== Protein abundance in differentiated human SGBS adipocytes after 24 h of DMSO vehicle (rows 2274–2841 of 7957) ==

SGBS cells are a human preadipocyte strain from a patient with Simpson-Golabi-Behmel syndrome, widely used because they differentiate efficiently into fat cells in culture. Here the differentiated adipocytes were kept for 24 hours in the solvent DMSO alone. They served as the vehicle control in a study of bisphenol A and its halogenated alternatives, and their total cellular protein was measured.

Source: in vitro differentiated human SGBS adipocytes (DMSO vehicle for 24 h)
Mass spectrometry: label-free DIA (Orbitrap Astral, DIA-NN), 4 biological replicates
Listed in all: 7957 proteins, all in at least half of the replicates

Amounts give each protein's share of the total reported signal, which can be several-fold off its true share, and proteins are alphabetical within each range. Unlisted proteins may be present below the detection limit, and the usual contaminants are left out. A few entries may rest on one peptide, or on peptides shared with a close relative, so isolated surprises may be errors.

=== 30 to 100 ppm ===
gene	accession
AARSD1	Q9BTE6
ABCB8	Q9NUT2
ABCD1	P33897
ABCF2	Q9UG63
ABLIM2	Q6H8Q1
ACAP2	Q15057
ACBD3	Q9H3P7
ADA	P00813
ADGRL2	O95490
ADPRS	Q9NX46
AFAP1	Q8N556
AGT	P01019
AIDA	Q96BJ3
AIG1	Q9NVV5
AIP	O00170
AKAP13	Q12802
ALAS1	P13196
AMZ2	Q86W34
ANP32A	P39687
APPL2	Q8NEU8
ARFGAP2	Q8N6H7
ARFGEF1	Q9Y6D6
ARFIP1	P53367
ARHGAP17	Q68EM7
ARHGAP31	Q2M1Z3
ARHGAP35	Q9NRY4
ARL8A	Q96BM9
ASCC3	Q8N3C0
ASPA	P45381
ATG5	Q9H1Y0
ATG7	O95352
ATP5PD	O75947
ATP6V1G1	O75348
ATRN	O75882
AUH	Q13825
BAG5	Q9UL15
BASP1	P80723
BAZ2A	Q9UIF9
BCKDK	O14874
BCL2L13	Q9BXK5
BCS1L	Q9Y276
BET1	O15155
BET1L	Q9NYM9
BLTP1	Q2LD37
BNIP3	Q12983
BOK	Q9UMX3
BOLA2	Q9H3K6
BRAT1	Q6PJG6
BRI3BP	Q8WY22
BROX	Q5VW32
BTF3	P20290
C11orf54	Q9H0W9
C11orf68	Q9H3H3
CAMKK2	Q96RR4
CARD19	Q96LW7
CARS2	Q9HA77
CCDC6	Q16204
CCDC80	Q76M96
CDK5RAP3	Q96JB5
CELF1	Q92879
CEP170B	Q9Y4F5
CHORDC1	Q9UHD1
CLPB	Q9H078
CNBP	P62633
CNOT1	A5YKK6
COG6	Q9Y2V7
COPZ1	P61923
COPZ2	Q9P299
CPSF6	Q16630
CPSF7	Q8N684
CRIP2	P52943
CRKL	P46109
CSK	P41240
CTHRC1	Q96CG8
CTNNB1	P35222
CTPS1	P17812
CTR9	Q6PD62
CUL1	Q13616
CUL4B	Q13620
CYB5B	O43169
CYBC1	Q9BQA9
DCAKD	Q8WVC6
DCTN3	O75935
DDRGK1	Q96HY6
DDT	P30046
DECR2	Q9NUI1
DGAT1	O75907
DHODH	Q02127
DHTKD1	Q96HY7
DHX29	Q7Z478
DICER1	Q9UPY3
DLG1	Q12959
DNAJA3	Q96EY1
DNAJC13	O75165
DNAJC5	Q9H3Z4
DOCK6	Q96HP0
DPP4	P27487
DUSP3	P51452
DYNLRB1	Q9NP97
DYNLT1	P63172
EDEM3	Q9BZQ6
EDF1	O60869
EEF1E1	O43324
EFTUD2	Q15029
EIF2B2	P49770
EIF2B3	Q9NR50
EIF2B5	Q13144
ELMOD2	Q8IZ81
ELOVL1	Q9BW60
EMC2	Q15006
EMC4	Q5J8M3
EMD	P50402
EML2	O95834
ENAH	Q8N8S7
EPB41L1	Q9H4G0
EXD2	Q9NVH0
F8A1	P23610
FAAP100	Q0VG06
FABP7	O15540
FAM114A1	Q8IWE2
FAM3C	Q92520
FBLIM1	Q8WUP2
FBXO30	Q8TB52
FHL2	Q14192
FLOT2	Q14254
FSTL1	Q12841
G6PC3	Q9BUM1
GALM	Q96C23
GAPVD1	Q14C86
GATB	O75879
GBF1	Q92538
GBP1	P32455
GGA3	Q9NZ52
GIGYF2	Q6Y7W6
GNA13	Q14344
GNAI3	P08754
GOLPH3	Q9H4A6
GOSR2	O14653
GRSF1	Q12849
GSK3A	P49840
GTF2I	P78347
H1-0	P07305
H3-7	Q5TEC6
H6PD	O95479
HDAC6	Q9UBN7
HERC2	O95714
HERC4	Q5GLZ8
HGS	O14964
HMGN3	Q15651
HMGN5	P82970
HNRNPR	O43390
HSD17B7	P56937
HYCC1	Q9BYI3
IGBP1	P78318
IGF2BP1	Q9NZI8
IGF2BP3	O00425
IL6ST	P40189
INTS3	Q68E01
IPO9	Q96P70
ITGB5	P18084
ITPA	Q9BY32
ITPKC	Q96DU7
JUP	P14923
KATNBL1	Q9H079
KIF3B	O15066
KLHDC4	Q8TBB5
KPNA6	O60684
KRAS	P01116
KRT19	P08727
KRT8	P05787
KRTCAP2	Q8N6L1
LAMA4	Q16363
LAMB3	Q13751
LAMTOR1	Q6IAA8
LAMTOR2	Q9Y2Q5
LANCL2	Q9NS86
LIN7C	Q9NUP9
LMBRD2	Q68DH5
LMNB1	P20700
LOX	P28300
LRRC57	Q8N9N7
LYN	P07948
LYRM4	Q9HD34
LZIC	Q8WZA0
MAN2B1	O00754
MAPK14	Q16539
MAPRE3	Q9UPY8
MBOAT7	Q96N66
METAP2	P50579
METTL1	Q9UBP6
MFN2	O95140
MGMT	P16455
MICOS10	Q5TGZ0
MINPP1	Q9UNW1
MIOS	Q9NXC5
MOB1B/MOB1A	Q7L9L4
MPP1	Q00013
MROH1	Q8NDA8
MRPL1	Q9BYD6
MRPL20	Q9BYC9
MRPL21	Q7Z2W9
MRPL27	Q9P0M9
MRPL55	Q7Z7F7
MRPS15	P82914
MRPS25	P82663
MRPS6	P82932
MRTFB	Q9ULH7
MT-ND5	P03915
MTO1	Q9Y2Z2
MTX3	Q5HYI7
MYEF2	Q9P2K5
MYH14	Q7Z406
MYO5A	Q9Y4I1
NAA15	Q9BXJ9
NAA50	Q9GZZ1
NAT8L	Q8N9F0
NCKAP1	Q9Y2A7
NECAP2	Q9NVZ3
NEK7	Q8TDX7
NFKB1	P19838
NIF3L1	Q9GZT8
NLN	Q9BYT8
NME3	Q13232
NMRK1	Q9NWW6
NPEPL1	Q8NDH3
NRBP1	Q9UHY1
NRCAM	Q92823
NSUN2	Q08J23
NT5C	Q8TCD5
NT5DC1	Q5TFE4
NT5E	P21589
NTN4	Q9HB63
NUDT2	P50583
NUDT21	O43809
NUP214	P35658
OBSL1	O75147
OCRL	Q01968
OGA	O60502
OGT	O15294
ORMDL3	Q8N138
OSBPL1A	Q9BXW6
OSBPL8	Q9BZF1
OVCA2	Q8WZ82
OXSM	Q9NWU1
PAM16	Q9Y3D7
PARN	O95453
PARP1	P09874
PBRM1	Q86U86
PCNP	Q8WW12
PDIA5	Q14554
PDK2	Q15119
PEG10	Q86TG7
PEX1	O43933
PGRMC1	O00264
PHYKPL	Q8IUZ5
PIEZO1	Q92508
PIGS	Q96S52
PIGU	Q9H490
PIK3R4	Q99570
PKN2	Q16513
PLAA	Q9Y263
PLCG1	P19174
PML	P29590
PMVK	Q15126
PNN	Q9H307
PNPO	Q9NVS9
POGLUT3	Q7Z4H8
POLR2A	P24928
POP7	O75817
PPIL1	Q9Y3C6
PPM1B	O75688
PPP1R18	Q6NYC8
PPP2CA	P67775
PPP3CA	Q08209
PPP3CB	P16298
PPP5C	P53041
PPP6C	O00743
PRAF2	O60831
PRKAG1	P54619
PRKCE	Q02156
PRNP	P04156
PRPF19	Q9UMS4
PRPF6	O94906
PRPSAP2	O60256
PSPH	P78330
PTGIS	Q16647
PTGS1	P23219
PTPN12	Q05209
PTPRG	P23470
PTRH1	Q86Y79
PUF60	Q9UHX1
PUM3	Q15397
PURB	Q96QR8
PYCR2	Q96C36
PYCR3	Q53H96
PYGM	P11217
Q6ZSR9	Q6ZSR9
QNG1	Q5T6V5
QPCTL	Q9NXS2
RAB20	Q9NX57
RAB2B	Q8WUD1
RAB3GAP2	Q9H2M9
RABGGTA	Q92696
RAC3	P60763
RAE1	P78406
RANBP2	P49792
RBBP7	Q16576
RBBP9	O75884
RBM12B	Q8IXT5
RBM39	Q14498
RCC1	P18754
RDH13	Q8NBN7
RELA	Q04206
RNF14	Q9UBS8
RNF213	Q63HN8
ROCK1	Q13464
RPA1	P27694
RRAGB	Q5VZM2
RUSF1	Q96GQ5
SAFB2	Q14151
SBF2	Q86WG5
SCAMP4	Q969E2
SCAMP5	Q8TAC9
SCARB1	Q8WTV0
SCYL2	Q6P3W7
SEPTIN6	Q14141
SERINC5	Q86VE9
SERPINE2	P07093
SF3B1	O75533
SF3B2	Q13435
SH3GLB2	Q9NR46
SH3PXD2A	Q5TCZ1
SIL1	Q9H173
SIPA1L1	O43166
SKIC2	Q15477
SKIC3	Q6PGP7
SLC26A6	Q9BXS9
SLC27A4	Q6P1M0
SLC2A6	Q9UGQ3
SLC7A6	Q92536
SLC9A6	Q92581
SLFN5	Q08AF3
SMS	P52788
SNRNP70	P08621
SNRPA	P09012
SNRPA1	P09661
SNTB2	Q13425
SNX12	Q9UMY4
SNX5	Q9Y5X3
SPG7	Q9UQ90
SPNS1	Q9H2V7
SPRY4	Q9C004
SREBF1	P36956
SRP19	P09132
SRPRA	P08240
SRRM2	Q9UQ35
SRSF1	Q07955
STAU1	O95793
STK25	O00506
STK39	Q9UEW8
STRBP	Q96SI9
STRN	O43815
STRN3	Q13033
SUGP2	Q8IX01
SUMO2	P61956
SUMO3	P55854
SUOX	P51687
SUPT5H	O00267
TAPBP	O15533
TARS3	A2RTX5
TBC1D17	Q9HA65
TBCD	Q9BTW9
TBCE	Q15813
TBCK	Q8TEA7
TBL2	Q9Y4P3
TBRG4	Q969Z0
TCP11L1	Q9NUJ3
TENM3	Q9P273
TES	Q9UGI8
TFE3	P19532
THADA	Q6YHU6
THUMPD1	Q9NXG2
THYN1	Q9P016
TIAL1	Q01085
TIGAR	Q9NQ88
TIMM21	Q9BVV7
TIMM23	O14925
TIMMDC1	Q9NPL8
TJP2	Q9UDY2
TMA7	Q9Y2S6
TMBIM1	Q969X1
TMBIM4	Q9HC24
TMEM175	Q9BSA9
TMEM243	Q9BU79
TMEM70	Q9BUB7
TMEM87A	Q8NBN3
TMTC3	Q6ZXV5
TNS3	Q68CZ2
TOR1A	O14656
TP53RK	Q96S44
TPP2	P29144
TPRG1L	Q5T0D9
TPT1	P13693
TRA2B	P62995
TRAPPC14	Q8WVR3
TRIM4	Q9C037
TRIP6	Q15654
TTC38	Q5R3I4
TTC5	Q8N0Z6
TUBGCP2	Q9BSJ2
TXLNA	P40222
TXNDC11	Q6PKC3
TXNDC17	Q9BRA2
U2AF1	Q01081
UBA7	P41226
UBR3	Q6ZT12
UCHL5	Q9Y5K5
UFSP2	Q9NUQ7
UNC13B	O14795
UPP1	Q16831
USP15	Q9Y4E8
USP7	Q93009
VMP1	Q96GC9
VPS13C	Q709C8
VPS16	Q9H269
VPS18	Q9P253
VPS25	Q9BRG1
VPS26B	Q4G0F5
VPS4B	O75351
VTI1B	Q9UEU0
WASHC4	Q2M389
WDR13	Q9H1Z4
WDR59	Q6PJI9
WDR82	Q6UXN9
WIPI2	Q9Y4P8
XPO7	Q9UIA9
XPR1	Q9UBH6
XRN2	Q9H0D6
ZCCHC24	Q8N2G6
ZFPL1	O95159
ZYG11B	Q9C0D3

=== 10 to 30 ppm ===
gene_name	protein_id
AASDHPPT	Q9NRN7
AASS	Q9UDR5
ABCA1	O95477
ABCB6	Q9NP58
ABCD4	O14678
ACTR10	Q9NZ32
ALG11	Q2TAA5
ATP5F1D	P30049
BUD23	O43709
CASP3	P42574
CFH	P08603
CHMP2A	O43633
CHMP3	Q9Y3E7
CHMP4A	Q9BY43
CHMP5	Q9NZZ3
CLCN7	P51798
COL14A1	Q05707
COMMD2	Q86X83
COX7A1	P24310
CST3	P01034
D2HGDH	Q8N465
DNAJC19	Q96DA6
DRG1	Q9Y295
DYNLT3	P51808
EGFR	P00533
EIF2AK2	P19525
EMC3	Q9P0I2
ENDOG	Q14249
ERI3	O43414
EXOC1	Q9NV70
FAM114A2	Q9NRY5
FASTKD5	Q7L8L6
FYCO1	Q9BQS8
GEMIN4	P57678
GPT	P24298
GSDME	O60443
HFE	Q30201
HLA-H	P01893
HNRNPH3	P31942
HNRNPLL	Q8WVV9
IBA57	Q5T440
IGFBP7	Q16270
INPPL1	O15357
INSR	P06213
KIF1B	O60333
KIF21A	Q7Z4S6
LCMT1	Q9UIC8
LMO7	Q8WWI1
LSM6	P62312
MCU	Q8NE86
MPV17	P39210
MRPL22	Q9NWU5
MRPL30	Q8TCC3
MRPL42	Q9Y6G3
MTA1	Q13330
MTFP1	Q9UDX5
MTMR3	Q13615
NAA10	P41227
NCK1	P16333
NCOR1	O75376
NDUFA3	O95167
NDUFV2	P19404
NHSL3	Q9P206
NIBAN1	Q9BZQ8
NRP1	O14786
NT5DC3	Q86UY8
NUBPL	Q8TB37
NUDT9	Q9BW91
NUP133	Q8WUM0
ODR4	Q5SWX8
OSBPL9	Q96SU4
PACS1	Q6VY07
PALMD	Q9NP74
PDF	Q9HBH1
PDXP	Q96GD0
PGM2	Q96G03
PLS1	Q14651
PPIE	Q9UNP9
PPM1F	P49593
PTP4A2	Q12974
PTPN9	P43378
R3HCC1	Q9Y3T6
RAB4B	P61018
RBM26	Q5T8P6
RBM4	Q9BWF3
RBMXL1	Q96E39
RFC2	P35250
RING1	Q06587
RNF214	Q8ND24
ROMO1	P60602
RPA2	P15927
RPS21	P63220
RPS27L	Q71UM5
RRAGA	Q7L523
RRM2B	Q7LG56
SDF2L1	Q9HCN8
SGPL1	O95470
SH3PXD2B	A1X283
SLC25A12	O75746
SLC30A9	Q6PML9
SLC38A10	Q9HBR0
SLC5A6	Q9Y289
SLC9A1	P19634
SNRPC	P09234
SP100	P23497
SUMO1	P63165
SUPT16H	Q9Y5B9
SYNPO	Q8N3V7
TAX1BP3	O14907
TBC1D15	Q8TC07
THNSL1	Q8IYQ7
THRAP3	Q9Y2W1
THRSP	Q92748
TIMM17A	Q99595
TIMM22	Q9Y584
TMED1	Q13445
TNS2	Q63HR2
TOR1AIP2	Q8NFQ8
TRIO	O75962
TRNT1	Q96Q11
TUBG1	P23258
UBA5	Q9GZZ9
UBE4A	Q14139
UFC1	Q9Y3C8
UTP14A	Q9BVJ6
XRN1	Q8IZH2
YTHDF3	Q7Z739